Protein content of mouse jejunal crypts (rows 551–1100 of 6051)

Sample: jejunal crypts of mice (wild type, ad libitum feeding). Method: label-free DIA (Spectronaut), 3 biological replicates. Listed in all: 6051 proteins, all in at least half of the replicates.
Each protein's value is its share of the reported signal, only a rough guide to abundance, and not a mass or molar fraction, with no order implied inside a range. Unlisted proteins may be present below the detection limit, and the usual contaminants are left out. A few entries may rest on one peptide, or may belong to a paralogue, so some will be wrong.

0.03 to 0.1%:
gene,protein name
Adh5,Alcohol dehydrogenase class-3
Apmap,Adipocyte plasma membrane-associated protein
Ces2e,Pyrethroid hydrolase Ces2e
Chchd3,MICOS complex subunit Mic19
Cisd1,CDGSH iron-sulfur domain-containing protein 1
Copb1,Coatomer subunit beta
Ctnnd1,Catenin delta-1
Ddb1,DNA damage-binding protein 1
Defa23,Alpha-defensin 23
Dhrs4,Dehydrogenase/reductase SDR family member 4
Dsg2,Desmoglein-2
Fh,"Fumarate hydratase, mitochondrial"
Gstp1,Glutathione S-transferase P 1
Gzma,Granzyme A
Hnrnpab,Heterogeneous nuclear ribonucleoprotein A/B
Mcu,"Calcium uniporter protein, mitochondrial"
Myh11,Myosin-11
Ndufb4,NADH dehydrogenase [ubiquinone] 1 beta subcomplex subunit 4
Nherf2,Na(+)/H(+) exchange regulatory cofactor NHE-RF2
Nudc,Nuclear migration protein nudC
Pdcd6ip,Programmed cell death 6-interacting protein
Pgk1,Phosphoglycerate kinase 1
Psma6,Proteasome subunit alpha type-6
Psmb4,Proteasome subunit beta type-4
Rars1,"Arginine--tRNA ligase, cytoplasmic"
Rnf126,E3 ubiquitin-protein ligase RNF126
Rps27l,Small ribosomal subunit protein eS27-like
Sf3a1,Splicing factor 3A subunit 1
Tkfc,Triokinase/FMN cyclase
Uba1,Ubiquitin-like modifier-activating enzyme 1
Vcl,Vinculin

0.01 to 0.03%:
gene name,name
Abat,"4-aminobutyrate aminotransferase, mitochondrial"
Abce1,ATP-binding cassette sub-family E member 1
Abcf1,ATP-binding cassette sub-family F member 1
Abhd6,Monoacylglycerol lipase ABHD6
Acaa1a,"3-ketoacyl-CoA thiolase A, peroxisomal"
Acad8,"Isobutyryl-CoA dehydrogenase, mitochondrial"
Acad9,"Complex I assembly factor ACAD9, mitochondrial"
Acadl,"Long-chain specific acyl-CoA dehydrogenase, mitochondrial"
Acadm,"Medium-chain specific acyl-CoA dehydrogenase, mitochondrial"
Acads,"Short-chain specific acyl-CoA dehydrogenase, mitochondrial"
Acadvl,"Very long-chain specific acyl-CoA dehydrogenase, mitochondrial"
Acin1,Apoptotic chromatin condensation inducer in the nucleus
Acp1,Low molecular weight phosphotyrosine protein phosphatase
Acp6,Lysophosphatidic acid phosphatase type 6
Actn1,Alpha-actinin-1
Actr3,Actin-related protein 3
Agpat1,1-acyl-sn-glycerol-3-phosphate acyltransferase alpha
Ahsa1,Activator of 90 kDa heat shock protein ATPase homolog 1
Aimp1,Aminoacyl tRNA synthase complex-interacting multifunctional protein 1
Aimp2,Aminoacyl tRNA synthase complex-interacting multifunctional protein 2
Ak3,"GTP:AMP phosphotransferase AK3, mitochondrial"
Alb,Albumin
Aldh2,"Aldehyde dehydrogenase, mitochondrial"
Aldh6a1,"Methylmalonate-semialdehyde/malonate-semialdehyde dehydrogenase [acylating], mitochondrial"
Alyref,THO complex subunit 4
Ankrd33b,Ankyrin repeat domain-containing protein 33B
Anp32a,Acidic leucine-rich nuclear phosphoprotein 32 family member A
Anp32b,Acidic leucine-rich nuclear phosphoprotein 32 family member B
Anxa11,Annexin A11
Anxa5,Annexin A5
Aoc1,Diamine oxidase [copper-containing]
Ap1b1,AP-1 complex subunit beta-1
Ap2b1,AP-2 complex subunit beta
Ap2s1,AP-2 complex subunit sigma
Apex1,DNA repair nuclease/redox regulator APEX1
Api5,Apoptosis inhibitor 5
Apoo,MICOS complex subunit Mic26
Apool,MICOS complex subunit Mic27
Arf4,ADP-ribosylation factor 4
Arf5,ADP-ribosylation factor 5
Arhgap1,Rho GTPase-activating protein 1
Arl1,ADP-ribosylation factor-like protein 1
Arpc2,Actin-related protein 2/3 complex subunit 2
Arpc5,Actin-related protein 2/3 complex subunit 5
Atad1,Outer mitochondrial transmembrane helix translocase
Atad3a,ATPase family AAA domain-containing protein 3A
Atox1,Copper transport protein ATOX1
Atp13a1,Endoplasmic reticulum transmembrane helix translocase
Atp1a3,Sodium/potassium-transporting ATPase subunit alpha-3
Atp2b4,Plasma membrane calcium-transporting ATPase 4
Atp5f1e,"ATP synthase F(1) complex subunit epsilon, mitochondrial"
Atp5mg,"ATP synthase F(0) complex subunit g, mitochondrial"
Atp6v0d1,V-type proton ATPase subunit d 1
B4galnt2,"Beta-1,4 N-acetylgalactosaminyltransferase 2"
B4galt1,"Beta-1,4-galactosyltransferase 1"
Bclaf1,Bcl-2-associated transcription factor 1
Bdh1,"D-beta-hydroxybutyrate dehydrogenase, mitochondrial"
Bpnt1,"3'(2'),5'-bisphosphate nucleotidase 1"
Btf3,Transcription factor BTF3
Bzw1,eIF5-mimic protein 2
Calu,Calumenin
Cand1,Cullin-associated NEDD8-dissociated protein 1
Cap1,Adenylyl cyclase-associated protein 1
Capn1,Calpain-1 catalytic subunit
Caprin1,Caprin-1
Cat,Catalase
Cbr1,Carbonyl reductase [NADPH] 1
Cbx1,Chromobox protein homolog 1
Cbx5,Chromobox protein homolog 5
Ccar1,Cell division cycle and apoptosis regulator protein 1
Cct2,T-complex protein 1 subunit beta
Cct6a,T-complex protein 1 subunit zeta
Cd302,CD302 antigen
Cdc37,Hsp90 co-chaperone Cdc37
Cdc5l,Cell division cycle 5-like protein
Cdipt,CDP-diacylglycerol--inositol 3-phosphatidyltransferase
Cdk5rap3,CDK5 regulatory subunit-associated protein 3
Cdv3,Protein CDV3
Cept1,Choline/ethanolaminephosphotransferase 1
Cers2,Ceramide synthase 2
Cggbp1,CGG triplet repeat-binding protein 1
Chgb,Secretogranin-1
Chmp4b,Charged multivesicular body protein 4b
Cisd2,CDGSH iron-sulfur domain-containing protein 2
Cldn15,Claudin-15
Clint1,Clathrin interactor 1
Clpx,"ATP-dependent clpX-like chaperone, mitochondrial"
Clta,Clathrin light chain A
Cltb,Clathrin light chain B
Cluh,Clustered mitochondria protein homolog
Cmas,N-acylneuraminate cytidylyltransferase
Cnpy2,Protein canopy homolog 2
Coa3,"Cytochrome c oxidase assembly factor 3 homolog, mitochondrial"
Comt,Catechol O-methyltransferase
Copg1,Coatomer subunit gamma-1
Copz1,Coatomer subunit zeta-1
Coro1b,Coronin-1B
Coro2a,Coronin-2A
Cpsf6,Cleavage and polyadenylation specificity factor subunit 6
Cpt1a,"Carnitine O-palmitoyltransferase 1, liver isoform"
Cpt2,"Carnitine O-palmitoyltransferase 2, mitochondrial"
Creld2,Protein disulfide isomerase Creld2
Ctnna2,Catenin alpha-2
Ctsb,Cathepsin B
Ctsd,Cathepsin D
Ctsz,Cathepsin Z
Cttn,Src substrate cortactin
Cyb5r3,NADH-cytochrome b5 reductase 3
Cyp51a1,Lanosterol 14-alpha demethylase
Dad1,Dolichyl-diphosphooligosaccharide--protein glycosyltransferase subunit DAD1
Dbt,"Lipoamide acyltransferase component of branched-chain alpha-keto acid dehydrogenase complex, mitochondrial"
Dctn2,Dynactin subunit 2
Ddrgk1,DDRGK domain-containing protein 1
Ddx17,Probable ATP-dependent RNA helicase DDX17
Ddx19a,ATP-dependent RNA helicase DDX19A
Ddx21,Nucleolar RNA helicase 2
Ddx39b,Spliceosome RNA helicase Ddx39b
Ddx3x,ATP-dependent RNA helicase DDX3X
Defa24,Alpha-defensin 24
Defa26,Alpha-defensin 26
Des,Desmin
Dhrs7,Dehydrogenase/reductase SDR family member 7
Dmbt1,Scavenger receptor cysteine-rich domain-containing protein DMBT1
Dnaja1,DnaJ homolog subfamily A member 1
Dnaja2,DnaJ homolog subfamily A member 2
Dnaja3,"DnaJ homolog subfamily A member 3, mitochondrial"
Dnajb12,DnaJ homolog subfamily B member 12
Dnm1l,Dynamin-1-like protein
Dnpep,Aspartyl aminopeptidase
Dpm1,Dolichol-phosphate mannosyltransferase subunit 1
Dpp3,Dipeptidyl peptidase 3
Dync1h1,Cytoplasmic dynein 1 heavy chain 1
Eif2a,Eukaryotic translation initiation factor 2A
Eif2s3x,"Eukaryotic translation initiation factor 2 subunit 3, X-linked"
Eif3c,Eukaryotic translation initiation factor 3 subunit C
Eif3g,Eukaryotic translation initiation factor 3 subunit G
Eif3h,Eukaryotic translation initiation factor 3 subunit H
Eif3i,Eukaryotic translation initiation factor 3 subunit I
Eif3j1/Eif3j2,Eukaryotic translation initiation factor 3 subunit J-A
Eif4a1,Eukaryotic initiation factor 4A-I
Eif4g1,Eukaryotic translation initiation factor 4 gamma 1
Eif5,Eukaryotic translation initiation factor 5
Eif5a,Eukaryotic translation initiation factor 5A-1
Eif6,Eukaryotic translation initiation factor 6
Emc1,ER membrane protein complex subunit 1
Endog,"Endonuclease G, mitochondrial"
Epb41l3,Band 4.1-like protein 3
Erlin2,Erlin-2
Erp29,Endoplasmic reticulum resident protein 29
Esd,S-formylglutathione hydrolase
Etfdh,"Electron transfer flavoprotein-ubiquinone oxidoreductase, mitochondrial"
Ezr,Ezrin
Fabp1,"Fatty acid-binding protein, liver"
Fam3d,Protein FAM3D
Farsb,Phenylalanine--tRNA ligase beta subunit
Fasn,Fatty acid synthase
Fat3,Protocadherin Fat 3
Fbp2,"Fructose-1,6-bisphosphatase isozyme 2"
Fkbp11,Peptidyl-prolyl cis-trans isomerase FKBP11
Fkbp1a,Peptidyl-prolyl cis-trans isomerase FKBP1A
Fkbp8,Peptidyl-prolyl cis-trans isomerase FKBP8
Fmo5,Flavin-containing monooxygenase 5
G3bp1,Ras GTPase-activating protein-binding protein 1
Galnt12,Polypeptide N-acetylgalactosaminyltransferase 12
Gars1,Glycine--tRNA ligase
Gart,Trifunctional purine biosynthetic protein adenosine-3
Gdi2,Rab GDP dissociation inhibitor beta
Gfm1,"Elongation factor G, mitochondrial"
Gfpt1,Glutamine--fructose-6-phosphate aminotransferase [isomerizing] 1
Gfral,GDNF family receptor alpha-like
Gipc2,PDZ domain-containing protein GIPC2
Glo1,Lactoylglutathione lyase
Glrx,Glutaredoxin-1
Glrx3,Glutaredoxin-3
Gna11,Guanine nucleotide-binding protein subunit alpha-11
Gng12,Guanine nucleotide-binding protein G(I)/G(S)/G(O) subunit gamma-12
Gnl2,Nucleolar GTP-binding protein 2
Golm1,Golgi membrane protein 1
Gpa33,Cell surface A33 antigen
Gpd1,"Glycerol-3-phosphate dehydrogenase [NAD(+)], cytoplasmic"
Gpd1l,Glycerol-3-phosphate dehydrogenase 1-like protein
Gpi,Glucose-6-phosphate isomerase
Gpx1,Glutathione peroxidase 1
Grhpr,Glyoxylate reductase/hydroxypyruvate reductase
Grn,Progranulin
Grpel1,"GrpE protein homolog 1, mitochondrial"
Grpel2,"GrpE protein homolog 2, mitochondrial"
Gsdmc3,Gasdermin-C3
Gsr,"Glutathione reductase, mitochondrial"
Gtpbp10,GTP-binding protein 10
H3-5/H3-3a,Histone H3.3C
Hars1,"Histidine--tRNA ligase, cytoplasmic"
Hbs1l,HBS1-like protein
Hcfc1,Host cell factor 1
Hectd1,E3 ubiquitin-protein ligase HECTD1
Hic2,Hypermethylated in cancer 2 protein
Hmga1,High mobility group protein HMG-I/HMG-Y
Hnf4a,Hepatocyte nuclear factor 4-alpha
Hnrnpdl,Heterogeneous nuclear ribonucleoprotein D-like
Hnrnph2,Heterogeneous nuclear ribonucleoprotein H2
Hprt1,Hypoxanthine-guanine phosphoribosyltransferase
Hsd17b10,3-hydroxyacyl-CoA dehydrogenase type-2
Hsd17b11,Estradiol 17-beta-dehydrogenase 11
Hsd17b12,Very-long-chain 3-oxoacyl-CoA reductase
Hspa2,Heat shock-related 70 kDa protein 2
Iars1,"Isoleucine--tRNA ligase, cytoplasmic"
Ide,Insulin-degrading enzyme
Idh1,Isocitrate dehydrogenase [NADP] cytoplasmic
Ifi30,Gamma-interferon-inducible lysosomal thiol reductase
Ilf2,Interleukin enhancer-binding factor 2
Ilkap,Integrin-linked kinase-associated serine/threonine phosphatase 2C
Impdh2,Inosine-5'-monophosphate dehydrogenase 2
Ing3,Inhibitor of growth protein 3
Iqgap1,Ras GTPase-activating-like protein IQGAP1
Ist1,IST1 homolog
Itga6,Integrin alpha-6
Itgb1,Integrin beta-1
Itgb4,Integrin beta-4
Itpka,Inositol-trisphosphate 3-kinase A
Kars1,Lysine--tRNA ligase
Kiaa0319l,Dyslexia-associated protein KIAA0319-like protein
Kif16b,Kinesin-like protein KIF16B
Kif5b,Kinesin-1 heavy chain
Kifbp,KIF-binding protein
Klk1b8/Klk1b26,Kallikrein 1-related peptidase b8
Kpnb1,Importin subunit beta-1
Ktn1,Kinectin
Lamp2,Lysosome-associated membrane glycoprotein 2
Lap3,Cytosol aminopeptidase
Larp4,La-related protein 4
Lars1,"Leucine--tRNA ligase, cytoplasmic"
Lclat1,Lysocardiolipin acyltransferase 1
Lgals9,Galectin-9
Lin7c,Protein lin-7 homolog C
Lmnb2,Lamin-B2
Lrrc47,Leucine-rich repeat-containing protein 47
Lsm3,U6 snRNA-associated Sm-like protein LSm3
Lsm7,U6 snRNA-associated Sm-like protein LSm7
Lsm8,U6 snRNA-associated Sm-like protein LSm8
Lypla1,Acyl-protein thioesterase 1
Magoh,Protein mago nashi homolog
Mal2,Protein MAL2
Manf,Mesencephalic astrocyte-derived neurotrophic factor
Mapk13,Mitogen-activated protein kinase 13
Mapre1,Microtubule-associated protein RP/EB family member 1
Mars1,"Methionine--tRNA ligase, cytoplasmic"
Mat2a,S-adenosylmethionine synthase isoform type-2
Mat2b,Methionine adenosyltransferase 2 subunit beta
Matr3,Matrin-3
Mccc1,"Methylcrotonoyl-CoA carboxylase subunit alpha, mitochondrial"
Mcm2,DNA replication licensing factor MCM2
Mcm3,DNA replication licensing factor MCM3
Mcm4,DNA replication licensing factor MCM4
Mcm5,DNA replication licensing factor MCM5
Mcm6,DNA replication licensing factor MCM6
Mcm7,DNA replication licensing factor MCM7
Me2,"NAD-dependent malic enzyme, mitochondrial"
Mep1b,Meprin A subunit beta
Metap2,Methionine aminopeptidase 2
Mia3,Transport and Golgi organization protein 1 homolog
Mpdu1,Mannose-P-dolichol utilization defect 1 protein
Mrpl12,Large ribosomal subunit protein bL12m
Mrpl21,Large ribosomal subunit protein bL21m
Mrpl27,Large ribosomal subunit protein bL27m
Mrpl39,Large ribosomal subunit protein mL39
Mrpl45,Large ribosomal subunit protein mL45
Mrps18a,Large ribosomal subunit protein mL66
Mrps28,Small ribosomal subunit protein bS1m
Mrps33,Small ribosomal subunit protein mS33
Mrps7,Small ribosomal subunit protein uS7m
Ms4a10,Membrane-spanning 4-domains subfamily A member 10
Mta2,Metastasis-associated protein MTA2
Mtdh,Protein LYRIC
Mthfd1l,"Monofunctional C1-tetrahydrofolate synthase, mitochondrial"
Mtpn,Myotrophin
Myh10,Myosin-10
Nap1l1,Nucleosome assembly protein 1-like 1
Nap1l4,Nucleosome assembly protein 1-like 4
Ncln,BOS complex subunit NCLN
Ndufa10,"NADH dehydrogenase [ubiquinone] 1 alpha subcomplex subunit 10, mitochondrial"
Ndufa12,NADH dehydrogenase [ubiquinone] 1 alpha subcomplex subunit 12
Ndufa2,NADH dehydrogenase [ubiquinone] 1 alpha subcomplex subunit 2
Ndufa9,"NADH dehydrogenase [ubiquinone] 1 alpha subcomplex subunit 9, mitochondrial"
Ndufb1,NADH dehydrogenase [ubiquinone] 1 beta subcomplex subunit 1
Ndufb3,NADH dehydrogenase [ubiquinone] 1 beta subcomplex subunit 3
Ndufb9,NADH dehydrogenase [ubiquinone] 1 beta subcomplex subunit 9
Ndufc2,NADH dehydrogenase [ubiquinone] 1 subunit C2
Ndufs2,"NADH dehydrogenase [ubiquinone] iron-sulfur protein 2, mitochondrial"
Ndufs3,"NADH dehydrogenase [ubiquinone] iron-sulfur protein 3, mitochondrial"
Ndufs4,"NADH dehydrogenase [ubiquinone] iron-sulfur protein 4, mitochondrial"
Ndufs6,"NADH dehydrogenase [ubiquinone] iron-sulfur protein 6, mitochondrial"
Ndufs7,"NADH dehydrogenase [ubiquinone] iron-sulfur protein 7, mitochondrial"
Ndufv3,"NADH dehydrogenase [ubiquinone] flavoprotein 3, mitochondrial"
Nipsnap1,Protein NipSnap homolog 1
Nme1,Nucleoside diphosphate kinase A
Nop58,Nucleolar protein 58
Npc2,NPC intracellular cholesterol transporter 2
Npepps,Puromycin-sensitive aminopeptidase
Nsf,Vesicle-fusing ATPase
Nsfl1c,NSFL1 cofactor p47
Nsun2,RNA cytosine C(5)-methyltransferase NSUN2
Nt5c,"5'(3')-deoxyribonucleotidase, cytosolic type"
Nup210,Nuclear pore membrane glycoprotein 210
Ociad1,OCIA domain-containing protein 1
Ociad2,OCIA domain-containing protein 2
Ogfr,Opioid growth factor receptor
Os9,Protein OS-9
Ostc,Oligosaccharyltransferase complex subunit OSTC
P01783,Ig heavy chain V region MOPC 21
Pabpn1,Polyadenylate-binding protein 2
Pafah1b3,Platelet-activating factor acetylhydrolase IB subunit alpha1
Pak2,Serine/threonine-protein kinase PAK 2
Paox,Peroxisomal N(1)-acetyl-spermine/spermidine oxidase
Pcbp2,Poly(rC)-binding protein 2
Pcca,"Propionyl-CoA carboxylase alpha chain, mitochondrial"
Pdap1,28 kDa heat- and acid-stable phosphoprotein
Pdia2,Protein disulfide-isomerase A2
Pdlim5,PDZ and LIM domain protein 5
Pdpr,"Pyruvate dehydrogenase phosphatase regulatory subunit, mitochondrial"
Pdzd11,PDZ domain-containing protein 11
Pgam1,Phosphoglycerate mutase 1
Pgrmc1,Membrane-associated progesterone receptor component 1
Phf5a,PHD finger-like domain-containing protein 5A
Phgdh,D-3-phosphoglycerate dehydrogenase
Pklr,Pyruvate kinase PKLR
Plbd1,Phospholipase B-like 1
Plec,Plectin
Plekha6,Pleckstrin homology domain-containing family A member 6
Plgrkt,Plasminogen receptor (KT)
Plpbp,Pyridoxal phosphate homeostasis protein
Plxna3,Plexin-A3
Pmm2,Phosphomannomutase 2
Pnliprp2,Pancreatic lipase-related protein 2
Pnp,Purine nucleoside phosphorylase
Poldip3,Polymerase delta-interacting protein 3
Polr1e,DNA-directed RNA polymerase I subunit RPA49
Por,NADPH--cytochrome P450 reductase
Ppa2,"Inorganic pyrophosphatase 2, mitochondrial"
Ppid,Peptidyl-prolyl cis-trans isomerase D
Ppox,Protoporphyrinogen oxidase
Ppp1cb,Serine/threonine-protein phosphatase PP1-beta catalytic subunit
Ppp1cc,Serine/threonine-protein phosphatase PP1-gamma catalytic subunit
Ppp2r1a,Serine/threonine-protein phosphatase 2A 65 kDa regulatory subunit A alpha isoform
Pqbp1,Polyglutamine-binding protein 1
Praf2,PRA1 family protein 2
Prdx5,"Peroxiredoxin-5, mitochondrial"
Preb,Guanine nucleotide-exchange factor SEC12
Prep,Prolyl endopeptidase
Prkar2a,cAMP-dependent protein kinase type II-alpha regulatory subunit
Prpf6,Pre-mRNA-processing factor 6
Prpf8,Pre-mRNA-processing-splicing factor 8
Psma2,Proteasome subunit alpha type-2
Psma4,Proteasome subunit alpha type-4
Psma5,Proteasome subunit alpha type-5
Psmb1,Proteasome subunit beta type-1
Psmb7,Proteasome subunit beta type-7
Psmb8,Proteasome subunit beta type-8
Psmc1,26S proteasome regulatory subunit 4
Psmc2,26S proteasome regulatory subunit 7
Psmd13,26S proteasome non-ATPase regulatory subunit 13
Psmd2,26S proteasome non-ATPase regulatory subunit 2
Psmd4,26S proteasome non-ATPase regulatory subunit 4
Pstpip2,Proline-serine-threonine phosphatase-interacting protein 2
Ptges3,Prostaglandin E synthase 3
Ptgr1,Prostaglandin reductase 1
Pttg1ip,Pituitary tumor-transforming gene 1 protein-interacting protein
Puf60,Poly(U)-binding-splicing factor PUF60
Pycard,Apoptosis-associated speck-like protein containing a CARD
Pycr2,Pyrroline-5-carboxylate reductase 2
Pycr3,Pyrroline-5-carboxylate reductase 3
Rab27a,Ras-related protein Rab-27A
Rabl2,Rab-like protein 2A
Rac1,Ras-related C3 botulinum toxin substrate 1
Rad23b,UV excision repair protein RAD23 homolog B
Rangap1,Ran GTPase-activating protein 1
Rbbp4,Histone-binding protein RBBP4
Rbm3,RNA-binding protein 3
Rbm47,RNA-binding protein 47
Rbp2,Retinol-binding protein 2
Rcc1,Regulator of chromosome condensation
Rcc2,Protein RCC2
Reg3g,Regenerating islet-derived protein 3-gamma
Reg4,Regenerating islet-derived protein 4
Rhob,Rho-related GTP-binding protein RhoB
Rnh1,Ribonuclease inhibitor
Rnpep,Aminopeptidase B
Rnps1,RNA-binding protein with serine-rich domain 1
Robo2,Roundabout homolog 2
Rpl22l1,Ribosomal protein eL22-like 1
Rpl26,Large ribosomal subunit protein uL24
Rpl32,Large ribosomal subunit protein eL32
Rps15,Small ribosomal subunit protein uS19
Rps26,Small ribosomal subunit protein eS26
Rps27a,Ubiquitin-ribosomal protein eS31 fusion protein
Rps5,Small ribosomal subunit protein uS7
Rsl1d1,Ribosomal L1 domain-containing protein 1
Rtcb,RNA-splicing ligase RtcB homolog
Rtn4,Reticulon-4
Rtn4ip1,"NAD(P)H oxidoreductase RTN4IP1, mitochondrial"
RTRAF,"RNA transcription, translation and transport factor protein"
Ruvbl1,RuvB-like 1
Rwdd4,RWD domain-containing protein 4
Rxylt1,Ribitol-5-phosphate xylosyltransferase 1
Sacm1l,Phosphatidylinositol-3-phosphatase SAC1
Safb,Scaffold attachment factor B1
Samm50,Sorting and assembly machinery component 50 homolog
Sars1,"Serine--tRNA ligase, cytoplasmic"
Scamp4,Secretory carrier-associated membrane protein 4
Scin,Scinderin
Scp2,Sterol carrier protein 2
Sdr39u1,Epimerase family protein SDR39U1
Sec11c,Signal peptidase complex catalytic subunit SEC11C
Sec22b,Vesicle-trafficking protein SEC22b
Sec31a,Protein transport protein Sec31A
Sec61a1,Protein transport protein Sec61 subunit alpha isoform 1
Sec61g,Protein transport protein Sec61 subunit gamma
Selenom,Selenoprotein M
Sephs2,"Selenide, water dikinase 2"
Septin10,Septin-10
Set,Protein SET
Sf3b1,Splicing factor 3B subunit 1
Sf3b6,Splicing factor 3B subunit 6
Sh3bgrl3,SH3 domain-binding glutamic acid-rich-like protein 3
Shkbp1,SH3KBP1-binding protein 1
Shmt1,"Serine hydroxymethyltransferase, cytosolic"
Sidt2,SID1 transmembrane family member 2
Slc25a1,"Tricarboxylate transport protein, mitochondrial"
Slc25a10,Mitochondrial dicarboxylate carrier
Slc25a4,ADP/ATP translocase 1
Slk,STE20-like serine/threonine-protein kinase
Smarca5,SWI/SNF-related matrix-associated actin-dependent regulator of chromatin subfamily A member 5
Smc2,Structural maintenance of chromosomes protein 2
Smg1,Serine/threonine-protein kinase SMG1
Snrnp200,U5 small nuclear ribonucleoprotein 200 kDa helicase
Snrpb/Snrpn,Small nuclear ribonucleoprotein-associated protein B
Snrpd2,Small nuclear ribonucleoprotein Sm D2
Snrpf,Small nuclear ribonucleoprotein F
Snrpg,Small nuclear ribonucleoprotein G
Snu13,NHP2-like protein 1
Snw1,SNW domain-containing protein 1
Snx3,Sorting nexin-3
Sod2,"Superoxide dismutase [Mn], mitochondrial"
Son,Protein SON
Sowahb,Ankyrin repeat domain-containing protein SOWAHB
Spr,Sepiapterin reductase
Sptbn1,"Spectrin beta chain, non-erythrocytic 1"
Sptlc2,Serine palmitoyltransferase 2
Sri,Sorcin
Srp54,Signal recognition particle subunit SRP54
Srpk1,SRSF protein kinase 1
Srrt,Serrate RNA effector molecule homolog
Srsf3,Serine/arginine-rich splicing factor 3
Srsf6,Serine/arginine-rich splicing factor 6
Srsf7,Serine/arginine-rich splicing factor 7
Ssrp1,FACT complex subunit SSRP1
Stip1,Stress-induced-phosphoprotein 1
Stn1,CST complex subunit STN1
Strap,Serine-threonine kinase receptor-associated protein
Sult1b1,Sulfotransferase 1B1
Sumo1,Small ubiquitin-related modifier 1
Supt16h,FACT complex subunit SPT16
Svil,Supervillin
Tagln2,Transgelin-2
Tars1,"Threonine--tRNA ligase 1, cytoplasmic"
Tbc1d15,TBC1 domain family member 15
Tbca,Tubulin-specific chaperone A
Tcerg1,Transcription elongation regulator 1
Tecr,Very-long-chain enoyl-CoA reductase
Tf,Serotransferrin
Tfrc,Transferrin receptor protein 1
Timm50,Mitochondrial import inner membrane translocase subunit TIM50
Tjp2,Tight junction protein 2
Tln1,Talin-1
Tlr13,Toll-like receptor 13
Tm9sf2,Transmembrane 9 superfamily member 2
Tm9sf4,Transmembrane 9 superfamily member 4
Tmco1,Calcium load-activated calcium channel
Tmed4,Transmembrane emp24 domain-containing protein 4
Tmod3,Tropomodulin-3
Tmx1,Thioredoxin-related transmembrane protein 1
Tnks1bp1,182 kDa tankyrase-1-binding protein
Tomm5,Mitochondrial import receptor subunit TOM5 homolog
Tomm70,Mitochondrial import receptor subunit TOM70
Tpm4,Tropomyosin alpha-4 chain
Tpr,Nucleoprotein TPR
Tra2b,Transformer-2 protein homolog beta
Trap1,"Heat shock protein 75 kDa, mitochondrial"
Trmt2a,tRNA (uracil-5-)-methyltransferase homolog A
Tuba1c,Tubulin alpha-1C chain
Tuba4a,Tubulin alpha-4A chain
Txndc17,Thioredoxin domain-containing protein 17
Txnrd1,"Thioredoxin reductase 1, cytoplasmic"
Uba2,SUMO-activating enzyme subunit 2
Ube2i,SUMO-conjugating enzyme UBC9
Ube2m,NEDD8-conjugating enzyme Ubc12
Ufc1,Ubiquitin-fold modifier-conjugating enzyme 1
Ufm1,Ubiquitin-fold modifier 1
Ugdh,UDP-glucose 6-dehydrogenase
Upf1,Regulator of nonsense transcripts 1
Uqcc6,Ubiquinol-cytochrome c reductase complex assembly factor 6
Uqcr10,Cytochrome b-c1 complex subunit 9
Usp14,Ubiquitin carboxyl-terminal hydrolase 14
Vapb,Vesicle-associated membrane protein-associated protein B
Vasp,Vasodilator-stimulated phosphoprotein
Vdac3,Non-selective voltage-gated ion channel VDAC3
Vps26a,Vacuolar protein sorting-associated protein 26A
Vps35,Vacuolar protein sorting-associated protein 35
Vps36,Vacuolar protein-sorting-associated protein 36
Vwa8,von Willebrand factor A domain-containing protein 8
Wars1,"Tryptophan--tRNA ligase, cytoplasmic"
Wdr1,WD repeat-containing protein 1
Wdr70,WD repeat-containing protein 70
Yars1,"Tyrosine--tRNA ligase, cytoplasmic"
Ybx3,Y-box-binding protein 3
Ywhab,14-3-3 protein beta/alpha
Ywhag,14-3-3 protein gamma
Ywhah,14-3-3 protein eta
Ywhaq,14-3-3 protein theta
Zc3h18,Zinc finger CCCH domain-containing protein 18